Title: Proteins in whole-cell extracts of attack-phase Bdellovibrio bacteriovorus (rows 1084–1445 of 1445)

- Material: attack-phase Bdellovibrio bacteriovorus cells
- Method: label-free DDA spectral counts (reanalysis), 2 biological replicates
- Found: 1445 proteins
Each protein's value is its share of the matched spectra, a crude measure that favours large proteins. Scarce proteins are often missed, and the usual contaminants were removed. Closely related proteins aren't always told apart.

Rank,Gene,Name,Share (%),Detected in
1084,B9G79_14125,Alpha/beta hydrolase,0.023,2/2
1085,B9G79_02105,Glutathione hydrolase proenzyme,0.023,2/2
1086,kynA,"Tryptophan 2,3-dioxygenase",0.023,2/2
1087,B9G79_07265,NadR/Ttd14 AAA domain-containing protein,0.023,2/2
1088,AZI86_12275,Outer membrane protein,0.023,2/2
1089,B9G79_05355,DUF1844 domain-containing protein,0.023,2/2
1090,B9G79_14650,DoxD-like family protein,0.023,2/2
1091,B9G79_02955,2Fe-2S ferredoxin,0.023,2/2
1092,nuoI,NADH-quinone oxidoreductase subunit I,0.023,2/2
1093,AZI87_12275,UDP-N-acetylmuramate:L-alanyl-gamma-D-glutamyl-meso-diaminopimelate ligase,0.023,2/2
1094,B9G79_08990,Fe2OG dioxygenase domain-containing protein,0.023,2/2
1095,B9G79_14865,Uncharacterized protein,0.023,2/2
1096,B9G79_12310,Crp/Fnr family transcriptional regulator,0.023,2/2
1097,B9G79_17705,Uncharacterized protein,0.023,2/2
1098,B9G79_03675,PorV/PorQ family protein,0.023,2/2
1099,B9G79_16280,3-ketoacyl-ACP reductase,0.023,2/2
1100,B9G79_08320,Uncharacterized protein,0.023,2/2
1101,B9G79_03140,Ion channel protein Tsx,0.023,2/2
1102,B9G79_01920,Guanylate cyclase,0.023,2/2
1103,B9G79_12730,RNA pseudouridine synthase,0.023,2/2
1104,B9G79_06615,Outer membrane protein beta-barrel domain-containing protein,0.023,2/2
1105,B9G79_17435,Thioredoxin,0.023,2/2
1106,B9G79_08050,ABC transporter,0.023,2/2
1107,B9G79_12735,Lipoprotein,0.023,2/2
1108,B9G79_02985,Hsp70 family protein,0.023,2/2
1109,B9G79_13285,HIT family hydrolase,0.023,2/2
1110,coaD,Phosphopantetheine adenylyltransferase,0.023,2/2
1111,B9G79_11695,ATP-dependent RNA helicase,0.023,2/2
1112,B9G79_06050,PhnA protein,0.023,2/2
1113,B9G79_00625,ABC transporter ATP-binding protein,0.023,2/2
1114,B9G79_16900,Cytochrome c domain-containing protein,0.019,2/2
1115,B9G79_13670,DUF883 domain-containing protein,0.019,2/2
1116,B9G79_00120,Outer membrane lipoprotein BamD-like domain-containing protein,0.019,2/2
1117,B9G79_01860,Response regulator,0.019,2/2
1118,B9G79_13870,Uncharacterized protein,0.019,2/2
1119,B9G79_00015,FHA domain-containing protein,0.019,2/2
1120,B9G79_01625,Enoyl-CoA hydratase,0.019,2/2
1121,B9G79_02410,ABC transporter ATP-binding protein,0.019,2/2
1122,B9G79_02885,DUF1266 domain-containing protein,0.019,2/2
1123,B9G79_11635,Transcriptional regulator,0.019,2/2
1124,B9G79_04970,Uncharacterized protein,0.019,2/2
1125,B9G79_15000,rRNA methyltransferase,0.019,2/2
1126,smpB,SsrA-binding protein,0.019,2/2
1127,B9G79_09800,histidine kinase,0.019,2/2
1128,B9G79_17970,Calcineurin-like phosphoesterase domain-containing protein,0.019,2/2
1129,B9G79_03225,Dihydrofolate reductase,0.019,2/2
1130,B9G79_11400,Nucleoside triphosphate pyrophosphohydrolase,0.019,2/2
1131,B9G79_05820,Mechanosensitive ion channel family protein,0.019,2/2
1132,B9G79_14245,Signal peptidase I,0.019,2/2
1133,B9G79_11820,Tryptophan halogenase,0.019,2/2
1134,B9G79_11330,Cyclic nucleotide-binding domain-containing protein,0.019,2/2
1135,B9G79_10525,Cation tolerance protein CutA,0.019,2/2
1136,B9G79_03155,Uncharacterized protein,0.019,2/2
1137,B9G79_06395,Fibrinogen C-terminal domain-containing protein,0.019,2/2
1138,B9G79_14375,Basic amino acid ABC transporter substrate-binding protein,0.019,2/2
1139,B9G79_03560,Dehydrogenase,0.019,2/2
1140,B9G79_02035,3-phosphoshikimate 1-carboxyvinyltransferase,0.019,2/2
1141,B9G79_12720,TPM domain-containing protein,0.019,2/2
1142,B9G79_10290,Glycosyl transferase,0.019,2/2
1143,B9G79_07010,7-methyl-GTP pyrophosphatase,0.019,2/2
1144,B9G79_06755,Chemotaxis protein,0.019,2/2
1145,mcp,Putative methyl accepting chemotaxis protein,0.019,2/2
1146,AZI85_06180,Aconitate hydratase A,0.019,2/2
1147,B9G79_17585,Monofunctional biosynthetic peptidoglycan transglycosylase,0.019,2/2
1148,lpxK,Tetraacyldisaccharide 4'-kinase,0.019,2/2
1149,B9G79_12545,Uncharacterized protein,0.019,2/2
1150,B9G79_09430,YbbR-like domain-containing protein,0.019,2/2
1151,B9G79_16940,Uncharacterized protein,0.019,2/2
1152,B9G79_16745,ATP-dependent RNA helicase,0.019,2/2
1153,B9G79_08125,Uncharacterized protein,0.019,2/2
1154,B9G79_10485,Methyltransferase type 11 domain-containing protein,0.019,2/2
1155,B9G79_13645,Uncharacterized protein,0.019,2/2
1156,B9G79_13000,CUB domain-containing protein,0.019,2/2
1157,B9G79_17555,Uncharacterized protein,0.019,2/2
1158,B9G79_17580,Dihydroflavonol 4-reductase,0.019,2/2
1159,B9G79_02965,SAM-dependent methyltransferase,0.019,2/2
1160,B9G79_15495,Aldehyde dehydrogenase,0.019,2/2
1161,B9G79_15685,Negative regulator of flagellin synthesis,0.019,2/2
1162,B9G79_17845,VTT domain-containing protein,0.019,2/2
1163,B9G79_08210,Diguanylate cyclase,0.019,2/2
1164,B9G79_03115,DUF5020 domain-containing protein,0.019,2/2
1165,B9G79_03630,Formyl transferase N-terminal domain-containing protein,0.019,2/2
1166,gcvH,Glycine cleavage system H protein,0.019,2/2
1167,rplW,Large ribosomal subunit protein uL23,0.019,2/2
1168,B9G79_16720,ATP-dependent RNA helicase,0.019,2/2
1169,B9G79_16465,Methyltransferase,0.019,2/2
1170,AZI86_04225,Transketolase,0.019,2/2
1171,AZI85_13765,Alanine dehydrogenase,0.019,2/2
1172,B9G79_01205,PAS domain S-box protein,0.019,2/2
1173,B9G79_09910,Sensory/regulatory protein RpfC,0.019,2/2
1174,B9G79_16365,Uncharacterized protein,0.019,2/2
1175,B9G79_06365,Uncharacterized protein,0.019,2/2
1176,B9G79_06815,Uncharacterized protein,0.019,2/2
1177,cheD,Probable chemoreceptor glutamine deamidase CheD,0.019,2/2
1178,rpsI,Small ribosomal subunit protein uS9,0.019,2/2
1179,B9G79_10920,General secretion pathway protein GspI,0.019,2/2
1180,B9G79_04820,BolA family transcriptional regulator,0.019,2/2
1181,AZI86_08885,Biopolymer transporter ExbD,0.019,2/2
1182,B9G79_09400,Resolvase,0.019,2/2
1183,B9G79_14740,Uncharacterized protein,0.019,2/2
1184,B9G79_14905,MacB family efflux pump subunit,0.019,2/2
1185,B9G79_13335,Methylhydantoinase,0.019,2/2
1186,B9G79_09110,Flavoprotein,0.019,2/2
1187,B9G79_12110,DNA alkylation repair protein,0.019,2/2
1188,purA,Adenylosuccinate synthetase,0.019,2/2
1189,rplM,Large ribosomal subunit protein uL13,0.019,2/2
1190,B9G79_04060,TetR family transcriptional regulator,0.019,2/2
1191,B9G79_17150,DEAD-box ATP-dependent RNA helicase RhpA,0.019,2/2
1192,B9G79_01850,Uncharacterized protein,0.019,2/2
1193,B9G79_14765,Uncharacterized protein,0.019,2/2
1194,B9G79_15460,GNAT family N-acetyltransferase,0.019,2/2
1195,B9G79_13470,DUF429 domain-containing protein,0.019,2/2
1196,B9G79_08085,Na/Pi-cotransporter family protein,0.019,2/2
1197,B9G79_03045,D-glycero-beta-D-manno-heptose 1-phosphate adenylyltransferase,0.019,2/2
1198,B9G79_03235,LysR family transcriptional regulator,0.019,2/2
1199,B9G79_05165,GP-PDE domain-containing protein,0.019,2/2
1200,B9G79_05385,VWFA domain-containing protein,0.019,2/2
1201,B9G79_06790,Uncharacterized protein,0.019,2/2
1202,B9G79_08950,Lipoprotein,0.019,2/2
1203,B9G79_14690,Outer membrane protein beta-barrel domain-containing protein,0.019,2/2
1204,B9G79_06585,Uncharacterized protein,0.019,2/2
1205,B9G79_01875,Exodeoxyribonuclease III,0.019,2/2
1206,B9G79_14365,Uncharacterized protein,0.019,2/2
1207,AZI87_15590,Peptide ABC transporter permease,0.016,2/2
1208,AZI85_15590,Lipoprotein,0.016,2/2
1209,B9G79_02415,ABC transporter permease,0.016,2/2
1210,B9G79_08380,Nitroreductase family protein,0.016,2/2
1211,B9G79_03825,HAD family hydrolase,0.016,2/2
1212,B9G79_09625,Uncharacterized protein,0.016,2/2
1213,sfsA,Sugar fermentation stimulation protein homolog,0.016,2/2
1214,B9G79_06915,LPS export ABC transporter permease LptF,0.016,2/2
1215,B9G79_16895,Photosynthetic protein synthase I,0.016,2/2
1216,B9G79_01140,Uncharacterized protein,0.016,2/2
1217,B9G79_10165,Lipoprotein-releasing protein,0.016,2/2
1218,B9G79_03250,Thioredoxin domain-containing protein,0.016,2/2
1219,B9G79_01810,RNA methyltransferase,0.016,2/2
1220,B9G79_17545,Uncharacterized protein,0.015,2/2
1221,B9G79_13330,Hydantoin utilization protein,0.015,2/2
1222,dacA,Diadenylate cyclase,0.015,2/2
1223,AZI85_07435,Selenocysteine lyase,0.015,2/2
1224,motB,Motility protein B,0.015,2/2
1225,B9G79_12115,Thiol reductase thioredoxin,0.015,2/2
1226,B9G79_12445,SHSP domain-containing protein,0.015,2/2
1227,B9G79_12755,MoaB/Mog domain-containing protein,0.015,2/2
1228,B9G79_13970,Uncharacterized protein,0.015,2/2
1229,B9G79_17625,VCBS repeat-containing protein,0.015,2/2
1230,B9G79_14005,S-(hydroxymethyl)glutathione dehydrogenase,0.015,2/2
1231,speH,S-adenosylmethionine decarboxylase proenzyme,0.015,2/2
1232,AZI86_10960,Capsular biosynthesis protein,0.015,2/2
1233,B9G79_09180,ABC transporter substrate-binding protein,0.015,2/2
1234,AZI85_04555,DoxX family protein,0.015,2/2
1235,B9G79_14495,Lipoprotein,0.015,2/2
1236,greA,Transcription elongation factor GreA,0.015,2/2
1237,B9G79_06390,Cell wall anchor protein,0.015,2/2
1238,trmB,tRNA (guanine-N(7)-)-methyltransferase,0.015,2/2
1239,truB,tRNA pseudouridine synthase B,0.015,2/2
1240,B9G79_17320,TlyA family rRNA (Cytidine-2'-O)-methyltransferase,0.015,2/2
1241,B9G79_11375,Lipoprotein-releasing system ATP-binding protein LolD,0.015,2/2
1242,B9G79_10030,High-potential iron-sulfur protein,0.015,2/2
1243,B9G79_16975,Transcriptional regulator,0.015,2/2
1244,B9G79_15360,Flagellar secretion chaperone FliS,0.015,2/2
1245,B9G79_14655,BLUF domain-containing protein,0.015,2/2
1246,B9G79_13830,Uncharacterized protein,0.015,2/2
1247,B9G79_09765,"6-carboxy-5,6,7,8-tetrahydropterin synthase",0.015,2/2
1248,B9G79_08725,Gamma carbonic anhydrase family protein,0.015,2/2
1249,B9G79_03690,ABC transporter,0.015,2/2
1250,B9G79_01235,Polyketide cyclase,0.015,2/2
1251,B9G79_13660,ATP-dependent DNA helicase RecQ,0.015,2/2
1252,B9G79_12910,Uncharacterized protein,0.015,2/2
1253,B9G79_09935,HD-GYP domain-containing protein,0.015,2/2
1254,B9G79_12550,Carboxy-terminal processing protease,0.015,2/2
1255,B9G79_08220,Peptide ABC transporter ATP-binding protein,0.015,2/2
1256,B9G79_11725,Outer membrane protein,0.015,2/2
1257,AZI85_02025,Nitrogen fixation protein NifA,0.015,2/2
1258,AZI85_13715,Thioredoxin,0.015,2/2
1259,B9G79_11905,Xaa-Pro aminopeptidase,0.015,2/2
1260,B9G79_07090,Lipoprotein,0.015,2/2
1261,xseB,Exodeoxyribonuclease 7 small subunit,0.015,2/2
1262,B9G79_15770,CDP-diacylglycerol pyrophosphatase,0.015,2/2
1263,B9G79_00205,Cell shape determination protein CcmA,0.015,2/2
1264,B9G79_12540,RDD family protein,0.015,2/2
1265,B9G79_00730,tRNA (Adenosine(37)-N6)-threonylcarbamoyltransferase complex dimerization subunit type 1 TsaB,0.015,2/2
1266,B9G79_01210,Glutamine amidotransferase,0.015,2/2
1267,coaBC,Coenzyme A biosynthesis bifunctional protein CoaBC,0.015,2/2
1268,B9G79_03275,Zinc ribbon domain-containing protein,0.015,2/2
1269,B9G79_12265,Glutaredoxin,0.015,2/2
1270,B9G79_07290,Fe3+-siderophores ABC transporter protein,0.015,2/2
1271,B9G79_09770,"6-carboxy-5,6,7,8-tetrahydropterin synthase",0.015,2/2
1272,B9G79_11410,PilZ domain-containing protein,0.015,2/2
1273,B9G79_13445,Phosphatidate phosphatase APP1 catalytic domain-containing protein,0.015,2/2
1274,B9G79_14925,Cell wall anchor protein,0.015,2/2
1275,B9G79_16555,Peptide ABC transporter permease,0.015,2/2
1276,B9G79_10740,GHMP kinase N-terminal domain-containing protein,0.015,2/2
1277,B9G79_09530,Lipoprotein,0.015,2/2
1278,B9G79_08825,Mechanosensitive ion channel MscS domain-containing protein,0.015,2/2
1279,B9G79_08285,Hemolysin,0.015,2/2
1280,B9G79_06775,DOMON-like domain-containing protein,0.015,2/2
1281,B9G79_05790,dITP/XTP pyrophosphatase,0.015,2/2
1282,B9G79_05450,DUF2007 domain-containing protein,0.015,2/2
1283,B9G79_04195,FecR protein domain-containing protein,0.015,2/2
1284,B9G79_03760,Organic solvent ABC transporter permease,0.015,2/2
1285,flhA,Flagellar biosynthesis protein FlhA,0.015,2/2
1286,B9G79_02420,Lipoprotein,0.015,2/2
1287,B9G79_01995,TonB C-terminal domain-containing protein,0.015,2/2
1288,B9G79_02025,Coiled coil domain-containing protein,0.015,2/2
1289,B9G79_15840,Uncharacterized protein,0.015,2/2
1290,rpoZ,DNA-directed RNA polymerase subunit omega,0.015,2/2
1291,AZI85_12040,Acetylornithine aminotransferase,0.015,2/2
1292,AZI87_03300,Long-chain fatty acid--CoA ligase,0.015,2/2
1293,mltG,Endolytic murein transglycosylase,0.015,2/2
1294,B9G79_09345,Uncharacterized protein,0.015,2/2
1295,AZI86_07505,Protein TolR,0.015,2/2
1296,B9G79_08235,Uncharacterized protein,0.015,2/2
1297,AZI87_06020,Uncharacterized protein,0.015,2/2
1298,B9G79_08135,Cytochrome C biogenesis protein,0.015,2/2
1299,B9G79_07530,ABC transporter ATP-binding protein,0.015,2/2
1300,B9G79_06640,Lactoylglutathione lyase,0.015,2/2
1301,B9G79_06705,Phosphodiesterase,0.015,2/2
1302,B9G79_06450,Pyridoxamine 5'-phosphate oxidase,0.015,2/2
1303,B9G79_05955,12-oxophytodienoate reductase,0.015,2/2
1304,B9G79_02915,Metal-dependent hydrolase,0.015,2/2
1305,B9G79_02475,Magnesium transporter MgtE intracellular domain-containing protein,0.015,2/2
1306,B9G79_01730,Short-chain dehydrogenase,0.015,2/2
1307,AZI87_15080,histidine kinase,0.015,2/2
1308,B9G79_01395,DUF4097 domain-containing protein,0.015,2/2
1309,B9G79_01245,Uncharacterized protein,0.015,2/2
1310,B9G79_01085,NADPH:quinone reductase,0.015,2/2
1311,B9G79_00505,Lipoprotein carrier protein LolA,0.015,2/2
1312,murB,UDP-N-acetylenolpyruvoylglucosamine reductase,0.015,2/2
1313,AZI87_03555,Serine esterase,0.015,2/2
1314,lexA,LexA repressor,0.015,2/2
1315,ddl,D-alanine--D-alanine ligase,0.015,2/2
1316,cmk,Cytidylate kinase,0.015,2/2
1317,folE2,GTP cyclohydrolase FolE2,0.015,2/2
1318,B9G79_03660,Lipoprotein,0.015,2/2
1319,B9G79_01635,Acetyl-CoA carboxylase biotin carboxyl carrier protein subunit,0.015,2/2
1320,B9G79_14105,Serine aminopeptidase S33 domain-containing protein,0.015,2/2
1321,B9G79_09495,CDP-diacylglycerol--glycerol-3-phosphate 3-phosphatidyltransferase,0.015,2/2
1322,B9G79_10990,Acetyltransferase,0.015,2/2
1323,B9G79_14335,Uncharacterized protein,0.015,2/2
1324,B9G79_14250,Signal peptidase I,0.015,2/2
1325,B9G79_14360,Outer membrane beta-barrel domain-containing protein,0.015,2/2
1326,B9G79_11490,Lipoprotein,0.015,2/2
1327,B9G79_09060,Ribose-5-phosphate isomerase,0.015,2/2
1328,B9G79_08465,DNA-binding response regulator,0.015,2/2
1329,B9G79_01545,Poxvirus G6,0.015,2/2
1330,def,Peptide deformylase,0.015,2/2
1331,B9G79_00080,Pyridoxal phosphate biosynthetic protein,0.015,2/2
1332,B9G79_06605,Cytochrome c domain-containing protein,0.015,2/2
1333,B9G79_08760,Sugar ABC transporter substrate-binding protein,0.015,2/2
1334,B9G79_14215,Phosphonate ABC transporter ATP-binding protein,0.012,1/2
1335,B9G79_17125,Glutamyl-tRNA amidotransferase,0.012,2/2
1336,B9G79_12585,Pirin,0.012,2/2
1337,AZI86_14375,Adenylosuccinate lyase,0.012,2/2
1338,AZI85_16555,Probable ATP-binding protein YbiT,0.012,2/2
1339,B9G79_11455,Uncharacterized protein,0.012,2/2
1340,B9G79_08145,Deoxyribodipyrimidine photolyase,0.012,2/2
1341,B9G79_00715,Pseudouridine synthase,0.012,2/2
1342,B9G79_03145,Exonuclease,0.012,2/2
1343,B9G79_05360,Heat-shock protein,0.012,2/2
1344,B9G79_15480,histidine kinase,0.012,2/2
1345,coaX,Type III pantothenate kinase,0.012,2/2
1346,mfd,Transcription-repair-coupling factor,0.012,2/2
1347,B9G79_11300,Shikimate dehydrogenase (NADP(+)),0.012,2/2
1348,B9G79_09135,Uncharacterized protein,0.012,2/2
1349,B9G79_16795,NAD(P)H-quinone oxidoreductase,0.012,2/2
1350,B9G79_16025,Rhodanese domain-containing protein,0.012,2/2
1351,B9G79_14995,Uncharacterized protein,0.012,2/2
1352,B9G79_15135,DUF2914 domain-containing protein,0.012,2/2
1353,B9G79_14960,DUF4286 domain-containing protein,0.012,2/2
1354,B9G79_14175,Lipoprotein,0.012,2/2
1355,B9G79_13700,Divalent cation tolerance protein,0.012,2/2
1356,B9G79_12815,5-formyltetrahydrofolate cyclo-ligase,0.012,2/2
1357,B9G79_10775,RTX toxin,0.012,2/2
1358,B9G79_01220,Transcriptional regulator,0.012,2/2
1359,B9G79_09905,Uncharacterized protein,0.012,2/2
1360,B9G79_09660,C4-dicarboxylate ABC transporter,0.012,2/2
1361,B9G79_06245,Nitrogen fixation protein FixP,0.012,2/2
1362,B9G79_04690,DUF4382 domain-containing protein,0.012,2/2
1363,B9G79_04025,Uncharacterized protein,0.012,2/2
1364,B9G79_03975,LysR family transcriptional regulator,0.012,2/2
1365,B9G79_02325,HAD family hydrolase,0.012,2/2
1366,B9G79_01470,LysR family transcriptional regulator,0.012,2/2
1367,B9G79_00770,Sensory/regulatory protein RpfC,0.012,2/2
1368,B9G79_07385,Heptosyltransferase,0.012,2/2
1369,B9G79_14490,Flagellar protein FliL,0.012,2/2
1370,B9G79_09665,TIGR02147 family protein,0.012,2/2
1371,B9G79_16495,ASP external chaperone domain-containing protein,0.012,2/2
1372,B9G79_10840,Cytochrome C,0.012,2/2
1373,B9G79_12715,TPM domain-containing protein,0.012,2/2
1374,B9G79_13130,Uncharacterized protein,0.012,2/2
1375,B9G79_11165,Methylmalonate-semialdehyde dehydrogenase (CoA acylating),0.012,2/2
1376,B9G79_09845,Lipoprotein,0.012,2/2
1377,B9G79_13640,Cell wall hydrolase SleB domain-containing protein,0.012,2/2
1378,B9G79_08630,Uncharacterized protein,0.012,2/2
1379,B9G79_07165,Response regulatory domain-containing protein,0.012,2/2
1380,B9G79_07255,Cell morphology protein,0.012,2/2
1381,ruvA,Holliday junction branch migration complex subunit RuvA,0.012,2/2
1382,B9G79_15545,HIT family protein,0.012,2/2
1383,B9G79_06600,Cytochrome c domain-containing protein,0.012,2/2
1384,B9G79_15470,Isoprenoid biosynthesis protein ElbB,0.012,2/2
1385,B9G79_16725,Bacterial bifunctional deaminase-reductase C-terminal domain-containing protein,0.012,2/2
1386,dapA,4-hydroxy-tetrahydrodipicolinate synthase,0.012,2/2
1387,chey,Putative chemotaxis response regulator,0.012,2/2
1388,B9G79_11450,Uncharacterized protein,0.012,2/2
1389,B9G79_13925,Methyltransferase,0.012,2/2
1390,B9G79_01990,Uncharacterized protein,0.012,2/2
1391,B9G79_01180,Pirin family protein,0.012,2/2
1392,AZI87_13070,Alcohol dehydrogenase,0.012,2/2
1393,AZI85_14625,Adventurous gliding motility protein U,0.012,2/2
1394,rpmE2,Large ribosomal subunit protein bL31B,0.012,2/2
1395,B9G79_13430,Lipoprotein,0.012,2/2
1396,B9G79_10285,FecR protein domain-containing protein,0.012,2/2
1397,B9G79_10615,Phosphate transport system permease protein PstA,0.012,2/2
1398,B9G79_17920,PilZ domain-containing protein,0.012,2/2
1399,B9G79_13550,Phosphohistidine phosphatase,0.012,2/2
1400,B9G79_17190,DUF4013 domain-containing protein,0.012,2/2
1401,B9G79_13160,Outer membrane protein beta-barrel domain-containing protein,0.012,2/2
1402,B9G79_15900,Outer membrane protein beta-barrel domain-containing protein,0.012,2/2
1403,B9G79_16105,Sugar ABC transporter ATP-binding protein,0.012,2/2
1404,B9G79_09955,HPt domain-containing protein,0.012,2/2
1405,B9G79_13460,Magnesium and cobalt transport protein,0.012,2/2
1406,B9G79_16650,MFS transporter,0.012,2/2
1407,B9G79_13795,Uncharacterized protein,0.012,2/2
1408,B9G79_16640,GNAT family N-acetyltransferase,0.012,2/2
1409,B9G79_08930,MBL fold metallo-hydrolase,0.012,2/2
1410,B9G79_17355,Uncharacterized protein,0.012,2/2
1411,B9G79_14910,Macrolide transporter,0.012,2/2
1412,B9G79_15365,Flagellar hook-associated protein 2,0.012,2/2
1413,B9G79_15640,OSBS enolase-like N-terminal domain-containing protein,0.012,2/2
1414,B9G79_09405,Uncharacterized protein,0.012,2/2
1415,B9G79_05830,Protease,0.012,2/2
1416,B9G79_08375,AI-2E family transporter,0.012,2/2
1417,B9G79_08005,tRNA preQ1(34) S-adenosylmethionine ribosyltransferase-isomerase QueA,0.012,2/2
1418,B9G79_05815,STAS domain-containing protein,0.012,2/2
1419,B9G79_14240,Aspartate carbamoyltransferase,0.012,2/2
1420,purC,Phosphoribosylaminoimidazole-succinocarboxamide synthase,0.012,2/2
1421,B9G79_16615,Arylesterase,0.012,2/2
1422,B9G79_07680,Uncharacterized protein,0.012,2/2
1423,B9G79_07130,Alpha/beta hydrolase,0.012,2/2
1424,B9G79_01010,Quinolinate synthase,0.012,2/2
1425,AZI85_13965,Aminopeptidase N,0.012,2/2
1426,grpE,Protein GrpE,0.012,2/2
1427,AZI85_00510,Uroporphyrinogen decarboxylase,0.012,2/2
1428,B9G79_01415,Glyoxalase,0.012,2/2
1429,B9G79_01225,Polyketide cyclase,0.012,2/2
1430,murA,UDP-N-acetylglucosamine 1-carboxyvinyltransferase,0.012,2/2
1431,lpxD,UDP-3-O-acylglucosamine N-acyltransferase,0.012,2/2
1432,tpiA,Triosephosphate isomerase,0.012,2/2
1433,B9G79_02330,Murein peptide amidase A,0.012,2/2
1434,AZI87_17050,Cell wall anchor protein,0.012,2/2
1435,B9G79_06440,tRNA 2-selenouridine(34) synthase MnmH,0.012,2/2
1436,B9G79_03575,Porin domain-containing protein,0.012,2/2
1437,B9G79_04140,Transcription factor CBF/NF-Y/archaeal histone domain-containing protein,0.012,2/2
1438,B9G79_09155,Amino acid ABC transporter substrate-binding protein,0.012,2/2
1439,B9G79_05800,N-acetylmuramoyl-L-alanine amidase,0.012,2/2
1440,B9G79_09990,Threonine aldolase,0.012,2/2
1441,B9G79_06575,Uncharacterized protein,0.012,2/2
1442,B9G79_07400,Uncharacterized protein,0.012,2/2
1443,B9G79_07450,Hydrolase TatD,0.012,2/2
1444,B9G79_10750,Mevalonate kinase,0.012,2/2
1445,B9G79_06210,DNA starvation/stationary phase protection protein,0.012,1/2